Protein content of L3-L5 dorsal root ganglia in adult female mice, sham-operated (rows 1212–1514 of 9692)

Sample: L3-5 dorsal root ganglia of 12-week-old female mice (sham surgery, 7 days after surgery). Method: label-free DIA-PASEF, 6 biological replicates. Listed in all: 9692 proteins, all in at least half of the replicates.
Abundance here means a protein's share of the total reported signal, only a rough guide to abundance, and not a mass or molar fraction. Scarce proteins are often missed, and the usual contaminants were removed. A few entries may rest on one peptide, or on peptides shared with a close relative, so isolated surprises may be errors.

Symbol,Description,Amount (%),Seen in
Ehd4,EH domain-containing protein 4,0.018,6/6
Khsrp,Far upstream element-binding protein 2,0.018,6/6
Psme2,Proteasome activator complex subunit 2,0.018,6/6
Cpt1a,"Carnitine O-palmitoyltransferase 1, liver isoform",0.018,6/6
Actn2/Actn4,Alpha-actinin-2,0.018,5/6
Aldh3a2,Aldehyde dehydrogenase family 3 member A2,0.018,6/6
Api5,Apoptosis inhibitor 5,0.018,6/6
Eif3k,Eukaryotic translation initiation factor 3 subunit K,0.018,6/6
Nploc4,Nuclear protein localization protein 4 homolog,0.018,6/6
Ube2d2/Ube2d2b/Ube2d3,Ubiquitin-conjugating enzyme E2 D2,0.018,6/6
Vps51,Vacuolar protein sorting-associated protein 51 homolog,0.018,6/6
Kdsr,3-ketodihydrosphingosine reductase,0.018,6/6
Golga1,Golgin subfamily A member 1,0.018,6/6
Sparc,SPARC,0.018,6/6
Cadps,Calcium-dependent secretion activator 1,0.018,6/6
Arvcf,Splicing regulator ARVCF,0.018,6/6
Ndufb7,NADH dehydrogenase [ubiquinone] 1 beta subcomplex subunit 7,0.018,6/6
Ostc,Oligosaccharyltransferase complex subunit OSTC,0.018,6/6
Fhip2a,FHF complex subunit HOOK interacting protein 2A,0.018,6/6
Dst,Dystonin,0.018,6/6
Srprb,Signal recognition particle receptor subunit beta,0.018,6/6
Emc2,ER membrane protein complex subunit 2,0.018,6/6
Gdap1,Ganglioside-induced differentiation-associated protein 1,0.017,6/6
Rgs3,Regulator of G-protein signaling 3,0.017,6/6
Prepl,Prolyl endopeptidase-like,0.017,6/6
Bbs4,BBSome complex member BBS4,0.017,6/6
Cbx1/Cbx3,Chromobox protein homolog 1,0.017,6/6
Slc44a2,Choline transporter-like protein 2,0.017,6/6
Sec61a1/Sec61a2,Protein transport protein Sec61 subunit alpha isoform 1,0.017,6/6
Ndufaf2,NADH dehydrogenase [ubiquinone] 1 alpha subcomplex assembly factor 2,0.017,6/6
Stt3a,Dolichyl-diphosphooligosaccharide--protein glycosyltransferase subunit STT3A,0.017,6/6
Preb,Guanine nucleotide-exchange factor SEC12,0.017,6/6
Opa1,"Dynamin-like GTPase OPA1, mitochondrial",0.017,6/6
Pgm2l1,"Glucose 1,6-bisphosphate synthase",0.017,6/6
Ank2,Ankyrin-2,0.017,6/6
Idi1,Isopentenyl-diphosphate Delta-isomerase 1,0.017,6/6
Dync1li2,Cytoplasmic dynein 1 light intermediate chain 2,0.017,6/6
Kif1a/Kif1b/Kif1c,Kinesin-like protein KIF1A,0.017,6/6
Rbbp4/Rbbp7,Histone-binding protein RBBP4,0.017,6/6
Marcksl1,MARCKS-related protein,0.017,6/6
Slc30a9,"Proton-coupled zinc antiporter SLC30A9, mitochondrial",0.017,6/6
Nckap1,Nck-associated protein 1,0.017,6/6
Dpt,Dermatopontin,0.017,6/6
Anxa1,Annexin A1,0.017,6/6
Rangap1,Ran GTPase-activating protein 1,0.017,6/6
Arl8b,ADP-ribosylation factor-like protein 8B,0.017,6/6
Cavin3,Caveolae-associated protein 3,0.017,6/6
Prpf19,Pre-mRNA-processing factor 19,0.017,6/6
Mtco1,Cytochrome c oxidase subunit 1,0.017,6/6
Hdac1/Hdac2,Histone deacetylase 1,0.017,6/6
Raly,RNA-binding protein Raly,0.017,6/6
Map2k4,Dual specificity mitogen-activated protein kinase kinase 4,0.017,6/6
Cda,Cytidine deaminase,0.017,6/6
Grpel1,"GrpE protein homolog 1, mitochondrial",0.017,6/6
Ppp2r5b,Serine/threonine-protein phosphatase 2A 56 kDa regulatory subunit beta isoform,0.017,6/6
Iars2,"Isoleucine--tRNA ligase, mitochondrial",0.017,6/6
Flot2,Flotillin-2,0.017,6/6
Snrnp70,U1 small nuclear ribonucleoprotein 70 kDa,0.017,6/6
Pigz,"GPI alpha-1,2-mannosyltransferase 4",0.017,6/6
Cox7b,"Cytochrome c oxidase subunit 7B, mitochondrial",0.017,6/6
Ppm1a/Ppm1b,Protein phosphatase 1A,0.017,6/6
Sorbs1,Sorbin and SH3 domain-containing protein 1,0.017,6/6
Hbb-b2,Hemoglobin subunit beta-2,0.017,5/6
Cmtm5,CKLF-like MARVEL transmembrane domain-containing protein 5,0.017,6/6
Eefsec,Selenocysteine-specific elongation factor,0.017,6/6
Gaa,Lysosomal alpha-glucosidase,0.017,6/6
Ipo5,Importin-5,0.017,6/6
Ppa1,Inorganic pyrophosphatase,0.017,6/6
Washc4,WASH complex subunit 4,0.017,6/6
Psip1,PC4 and SFRS1-interacting protein,0.017,6/6
Atp5pf,"ATP synthase peripheral stalk subunit F6, mitochondrial",0.017,6/6
Myo1d,Unconventional myosin-Id,0.017,6/6
Hnrnpa0,Heterogeneous nuclear ribonucleoprotein A0,0.017,6/6
Erp44,Endoplasmic reticulum resident protein 44,0.017,6/6
Aars1,"Alanine--tRNA ligase, cytoplasmic",0.017,6/6
Psme1,Proteasome activator complex subunit 1,0.017,6/6
Fxyd1,Phospholemman,0.017,6/6
Echs1,"Enoyl-CoA hydratase, mitochondrial",0.017,6/6
Btf3,Transcription factor BTF3,0.017,6/6
Sh3glb2,Endophilin-B2,0.017,6/6
Anp32b,Acidic leucine-rich nuclear phosphoprotein 32 family member B,0.017,6/6
Syngr3,Synaptogyrin-3,0.016,6/6
Aifm1,"Apoptosis-inducing factor 1, mitochondrial",0.016,6/6
Hnrnpll,Heterogeneous nuclear ribonucleoprotein L-like,0.016,6/6
Nol3,Nucleolar protein 3,0.016,6/6
Hmg20a,High mobility group protein 20A,0.016,6/6
Hspa4l,Heat shock 70 kDa protein 4L,0.016,6/6
Cntfr,Ciliary neurotrophic factor receptor subunit alpha,0.016,6/6
Lin7a/Lin7b/Lin7c,Protein lin-7 homolog A,0.016,6/6
Sirt2,NAD-dependent protein deacetylase sirtuin-2,0.016,6/6
Snap91,Clathrin coat assembly protein AP180,0.016,6/6
Ndufa5,NADH dehydrogenase [ubiquinone] 1 alpha subcomplex subunit 5,0.016,6/6
Actr1b,Beta-centractin,0.016,6/6
Rps6ka1/Rps6ka2/Rps6ka3,Ribosomal protein S6 kinase alpha-1,0.016,6/6
Elob,Elongin-B,0.016,6/6
Dnajb11,DnaJ homolog subfamily B member 11,0.016,6/6
Tars3,"Threonine--tRNA ligase 2, cytoplasmic",0.016,6/6
Dcps,m7GpppX diphosphatase,0.016,6/6
Mthfd1,"C-1-tetrahydrofolate synthase, cytoplasmic",0.016,6/6
Ctnnd1,Catenin delta-1,0.016,6/6
Stx4,Syntaxin-4,0.016,6/6
Eml1,Echinoderm microtubule-associated protein-like 1,0.016,6/6
Pspc1,Paraspeckle component 1,0.016,6/6
Adam10,Disintegrin and metalloproteinase domain-containing protein 10,0.016,6/6
Spcs2,Signal peptidase complex subunit 2,0.016,6/6
Kng1,Kininogen-1,0.016,6/6
S100a9,Protein S100-A9,0.016,6/6
Itga7,Integrin alpha-7,0.016,6/6
Cbr3,Carbonyl reductase [NADPH] 3,0.016,6/6
Kiaa0319l,Dyslexia-associated protein KIAA0319-like protein,0.016,6/6
Psmd4,26S proteasome non-ATPase regulatory subunit 4,0.016,6/6
Snrpd3,Small nuclear ribonucleoprotein Sm D3,0.016,6/6
Map2,Microtubule-associated protein 2,0.016,6/6
Ivd,"Isovaleryl-CoA dehydrogenase, mitochondrial",0.016,6/6
Atp1b2,Sodium/potassium-transporting ATPase subunit beta-2,0.016,6/6
Uqcrq,Cytochrome b-c1 complex subunit 8,0.016,6/6
Eif4a3,Eukaryotic initiation factor 4A-III,0.016,6/6
Nsfl1c,NSFL1 cofactor p47,0.016,6/6
Npepps,Puromycin-sensitive aminopeptidase,0.016,6/6
Synj1,Synaptojanin-1,0.016,6/6
Hsdl2,Hydroxysteroid dehydrogenase-like protein 2,0.016,6/6
Msmo1,Methylsterol monooxygenase 1,0.016,6/6
Eci2,Enoyl-CoA delta isomerase 2,0.016,6/6
Apoa4,Apolipoprotein A-IV,0.016,6/6
Rab21,Ras-related protein Rab-21,0.016,6/6
Cops2,COP9 signalosome complex subunit 2,0.016,6/6
Fmo1,Flavin-containing monooxygenase 1,0.016,6/6
Acad11,Acyl-CoA dehydrogenase family member 11,0.016,6/6
Nfat5,Nuclear factor of activated T-cells 5,0.016,6/6
Elavl1,ELAV-like protein 1,0.016,6/6
Wasf1,Actin-binding protein WASF1,0.016,6/6
Tbca,Tubulin-specific chaperone A,0.016,6/6
Dbnl,Drebrin-like protein,0.016,6/6
Hspa12b,Heat shock 70 kDa protein 12B,0.016,6/6
Sec31a,Protein transport protein Sec31A,0.016,6/6
Aldh7a1,Alpha-aminoadipic semialdehyde dehydrogenase,0.016,6/6
Atp13a1,Endoplasmic reticulum transmembrane helix translocase,0.016,6/6
Ndufb6,NADH dehydrogenase [ubiquinone] 1 beta subcomplex subunit 6,0.016,6/6
FAM120A,Constitutive coactivator of PPAR-gamma-like protein 1,0.016,6/6
Ctbp1/Ctbp2,C-terminal-binding protein 1,0.016,6/6
Snrpb/Snrpn,Small nuclear ribonucleoprotein-associated protein B,0.016,6/6
Cog1,Conserved oligomeric Golgi complex subunit 1,0.016,6/6
Ptbp2,Polypyrimidine tract-binding protein 2,0.016,6/6
Chst12,Carbohydrate sulfotransferase 12,0.016,6/6
Gpd2,"Glycerol-3-phosphate dehydrogenase, mitochondrial",0.016,6/6
Naxe,NAD(P)H-hydrate epimerase,0.016,6/6
Snx5/Snx6,Sorting nexin-5,0.016,6/6
Ndufs6,"NADH dehydrogenase [ubiquinone] iron-sulfur protein 6, mitochondrial",0.016,6/6
H2ac20/Hist2h2aa1,Histone H2A type 2-C,0.016,5/6
Gsta3/Gsta4,Glutathione S-transferase A3,0.016,6/6
Ap3b2,AP-3 complex subunit beta-2,0.016,6/6
Adam17,Disintegrin and metalloproteinase domain-containing protein 17,0.016,6/6
Sncb,Beta-synuclein,0.016,6/6
Sec11a,Signal peptidase complex catalytic subunit SEC11A,0.016,6/6
Sypl1,Synaptophysin-like protein 1,0.016,6/6
Slc7a5,Large neutral amino acids transporter small subunit 1,0.016,6/6
Srsf6,Serine/arginine-rich splicing factor 6,0.016,6/6
Mical1,[F-actin]-monooxygenase MICAL1,0.016,6/6
Naxd,ATP-dependent (S)-NAD(P)H-hydrate dehydratase,0.016,6/6
Coro1b,Coronin-1B,0.016,6/6
Ripk1,Receptor-interacting serine/threonine-protein kinase 1,0.016,6/6
Recql5,ATP-dependent DNA helicase Q5,0.016,6/6
Unc80,Protein unc-80 homolog,0.016,6/6
Nampt,Nicotinamide phosphoribosyltransferase,0.016,6/6
U2af2,Splicing factor U2AF 65 kDa subunit,0.016,6/6
Cd200,OX-2 membrane glycoprotein,0.016,6/6
Pea15,Astrocytic phosphoprotein PEA-15,0.016,6/6
Cog4,Conserved oligomeric Golgi complex subunit 4,0.016,6/6
Pdap1,28 kDa heat- and acid-stable phosphoprotein,0.016,6/6
Dctn5,Dynactin subunit 5,0.016,6/6
Stoml2,"Stomatin-like protein 2, mitochondrial",0.016,6/6
Pygm,"Glycogen phosphorylase, muscle form",0.016,6/6
Acsl6,Long-chain-fatty-acid--CoA ligase 6,0.015,6/6
Art3,Ecto-ADP-ribosyltransferase 3,0.015,6/6
Ythdf1/Ythdf2/Ythdf3,YTH domain-containing family protein 1,0.015,6/6
Mpc1,Mitochondrial pyruvate carrier 1,0.015,6/6
Tceal3/Tceal5,Transcription elongation factor A protein-like 3,0.015,6/6
Clint1,Clathrin interactor 1,0.015,6/6
Bdh1,"D-beta-hydroxybutyrate dehydrogenase, mitochondrial",0.015,6/6
Ugt1a6,UDP-glucuronosyltransferase 1A6,0.015,6/6
Ablim3,Actin-binding LIM protein 3,0.015,6/6
Abat,"4-aminobutyrate aminotransferase, mitochondrial",0.015,6/6
Chchd6,MICOS complex subunit Mic25,0.015,6/6
Apoh,Beta-2-glycoprotein 1,0.015,6/6
Ap3d1,AP-3 complex subunit delta-1,0.015,6/6
Ndufa2,NADH dehydrogenase [ubiquinone] 1 alpha subcomplex subunit 2,0.015,6/6
Slc4a1,Band 3 anion transport protein,0.015,6/6
Acot2,"Acyl-coenzyme A thioesterase 2, mitochondrial",0.015,6/6
Anxa11,Annexin A11,0.015,6/6
Sf3b1,Splicing factor 3B subunit 1,0.015,6/6
Snx6,Sorting nexin-6,0.015,6/6
Letm1,Mitochondrial proton/calcium exchanger protein,0.015,6/6
Rap1b,Ras-related protein Rap-1b,0.015,6/6
Ctsz,Cathepsin Z,0.015,6/6
Pdxdc1,Pyridoxal-dependent decarboxylase domain-containing protein 1,0.015,6/6
Atic,Bifunctional purine biosynthesis protein ATIC,0.015,6/6
Prkca,Protein kinase C alpha type,0.015,6/6
Sf3b3,Splicing factor 3B subunit 3,0.015,6/6
Pacsin2,Protein kinase C and casein kinase substrate in neurons protein 2,0.015,6/6
Cd44,CD44 antigen,0.015,6/6
Hdhd2,Haloacid dehalogenase-like hydrolase domain-containing protein 2,0.015,6/6
Tax1bp3,Tax1-binding protein 3,0.015,6/6
Mapre3,Microtubule-associated protein RP/EB family member 3,0.015,6/6
Dtna,Dystrobrevin alpha,0.015,6/6
Rbms1/Rbms3,"RNA-binding motif, single-stranded-interacting protein 1",0.015,6/6
Ndufb11,"NADH dehydrogenase [ubiquinone] 1 beta subcomplex subunit 11, mitochondrial",0.015,6/6
Brcc3,Lys-63-specific deubiquitinase BRCC36,0.015,6/6
Anpep,Aminopeptidase N,0.015,6/6
Atp6v1h,V-type proton ATPase subunit H,0.015,6/6
Itgb3,Integrin beta-3,0.015,6/6
Cr1l,Complement component receptor 1-like protein,0.015,6/6
Eml2,Echinoderm microtubule-associated protein-like 2,0.015,6/6
Kctd12,BTB/POZ domain-containing protein KCTD12,0.015,6/6
Nceh1,Neutral cholesterol ester hydrolase 1,0.015,6/6
Sae1,SUMO-activating enzyme subunit 1,0.015,6/6
Rhog,Rho-related GTP-binding protein RhoG,0.015,6/6
Tln2,Talin-2,0.015,6/6
Map7d2,MAP7 domain-containing protein 2,0.015,6/6
Snx3,Sorting nexin-3,0.015,6/6
Get3,ATPase GET3,0.015,6/6
Nedd4,E3 ubiquitin-protein ligase NEDD4,0.015,6/6
Naa50,N-alpha-acetyltransferase 50,0.015,6/6
Polr2g,DNA-directed RNA polymerase II subunit RPB7,0.015,6/6
Gclm,Glutamate--cysteine ligase regulatory subunit,0.015,6/6
Gps1,COP9 signalosome complex subunit 1,0.015,6/6
Mogs,Mannosyl-oligosaccharide glucosidase,0.015,6/6
Ruvbl1,RuvB-like 1,0.015,6/6
Pgam2,Phosphoglycerate mutase 2,0.015,6/6
Pdcd6ip,Programmed cell death 6-interacting protein,0.015,6/6
Aspn,Asporin,0.015,6/6
Map7,Ensconsin,0.015,6/6
Uba2,SUMO-activating enzyme subunit 2,0.015,6/6
Ctnnbl1,Beta-catenin-like protein 1,0.015,6/6
Pdcd5,Programmed cell death protein 5,0.015,6/6
Inpp5f,Phosphatidylinositide phosphatase SAC2,0.015,6/6
Cd59a,CD59A glycoprotein,0.015,6/6
Arpc5,Actin-related protein 2/3 complex subunit 5,0.015,6/6
Myo18a,Unconventional myosin-XVIIIa,0.015,6/6
Mtpn,Myotrophin,0.015,6/6
Spr,Sepiapterin reductase,0.015,6/6
Cttn,Src substrate cortactin,0.015,6/6
Atp6v1c1,V-type proton ATPase subunit C 1,0.015,6/6
Setd3,Actin-histidine N-methyltransferase,0.015,6/6
Sgcb,Beta-sarcoglycan,0.015,6/6
Mvd,Diphosphomevalonate decarboxylase,0.014,6/6
Mecr,"Enoyl-[acyl-carrier-protein] reductase, mitochondrial",0.014,6/6
Tmem65,Transmembrane protein 65,0.014,6/6
Septin6,Septin-6,0.014,6/6
Slc27a4,Long-chain fatty acid transport protein 4,0.014,6/6
Snrnp200,U5 small nuclear ribonucleoprotein 200 kDa helicase,0.014,6/6
Eif1/Eif1b,Eukaryotic translation initiation factor 1,0.014,6/6
Isg15,Ubiquitin-like protein ISG15,0.014,6/6
Sub1,Activated RNA polymerase II transcriptional coactivator p15,0.014,6/6
Rida,2-iminobutanoate/2-iminopropanoate deaminase,0.014,6/6
Usp9x,Ubiquitin carboxyl-terminal hydrolase 9X,0.014,6/6
Npc2,NPC intracellular cholesterol transporter 2,0.014,6/6
Nudt21,Cleavage and polyadenylation specificity factor subunit 5,0.014,6/6
Eea1,Early endosome antigen 1,0.014,6/6
Chordc1,Cysteine and histidine-rich domain-containing protein 1,0.014,6/6
Ampd2,AMP deaminase 2,0.014,6/6
Btf3l4,Transcription factor BTF3 homolog 4,0.014,6/6
Snrpa1,U2 small nuclear ribonucleoprotein A',0.014,6/6
Stt3b,Dolichyl-diphosphooligosaccharide--protein glycosyltransferase subunit STT3B,0.014,6/6
Gpx3,Glutathione peroxidase 3,0.014,6/6
Comt,Catechol O-methyltransferase,0.014,6/6
Snx12,Sorting nexin-12,0.014,6/6
Slc1a4,Neutral amino acid transporter A,0.014,6/6
Snx7,Sorting nexin-7,0.014,6/6
Mrc1,Macrophage mannose receptor 1,0.014,6/6
Tmem43,Transmembrane protein 43,0.014,6/6
Fn1,Fibronectin,0.014,6/6
Sgce,Epsilon-sarcoglycan,0.014,6/6
Prnp,Major prion protein,0.014,6/6
Mat2a,S-adenosylmethionine synthase isoform type-2,0.014,6/6
Rab4b,Ras-related protein Rab-4B,0.014,6/6
Rab15,Ras-related protein Rab-15,0.014,6/6
Calb1/Calb2,Calbindin,0.014,6/6
Apool,MICOS complex subunit Mic27,0.014,6/6
Naga,Alpha-N-acetylgalactosaminidase,0.014,6/6
Rnmt,mRNA cap guanine-N(7) methyltransferase,0.014,6/6
Cdk5,Cyclin-dependent kinase 5,0.014,6/6
Sorcs2,VPS10 domain-containing receptor SorCS2,0.014,6/6
P2rx7,P2X purinoceptor 7,0.014,6/6
Ndufc2,NADH dehydrogenase [ubiquinone] 1 subunit C2,0.014,6/6
Clu,Clusterin,0.014,6/6
Ppt1,Palmitoyl-protein thioesterase 1,0.014,6/6
Habp4,Intracellular hyaluronan-binding protein 4,0.014,6/6
Sec13,Protein SEC13 homolog,0.014,6/6
Ube2m,NEDD8-conjugating enzyme Ubc12,0.014,6/6
Niban1,Protein Niban 1,0.014,6/6
Syp,Synaptophysin,0.014,6/6
Hgs,Hepatocyte growth factor-regulated tyrosine kinase substrate,0.014,6/6
Tomm22,Mitochondrial import receptor subunit TOM22 homolog,0.014,6/6
Snap25,Synaptosomal-associated protein 25,0.014,6/6
Chmp3,Charged multivesicular body protein 3,0.014,6/6
Selenof,Selenoprotein F,0.014,6/6
Apmap,Adipocyte plasma membrane-associated protein,0.014,6/6
Ttyh1,Protein tweety homolog 1,0.014,6/6
Ubr4,E3 ubiquitin-protein ligase UBR4,0.014,6/6
Cacybp,Calcyclin-binding protein,0.014,6/6
Eif6,Eukaryotic translation initiation factor 6,0.014,6/6
Ptgds,Prostaglandin-H2 D-isomerase,0.014,6/6
Tmed4,Transmembrane emp24 domain-containing protein 4,0.014,6/6